## Streptomyces coelicolor rpe, Ribulose-phosphate 3-epimerase

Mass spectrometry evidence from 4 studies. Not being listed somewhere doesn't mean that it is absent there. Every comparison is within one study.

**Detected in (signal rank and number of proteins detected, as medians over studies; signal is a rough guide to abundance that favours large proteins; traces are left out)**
  cultured cells; rank 980 of 1900 (4 studies, 560 to 1200)

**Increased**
  strain 2H1I vs wild type, in Streptomyces coelicolor colonies grown on SFM agar: 1.6-fold (n=3)
  strain 9H1A vs wild type, in Streptomyces coelicolor colonies grown on SFM agar: 1.7-fold (n=3)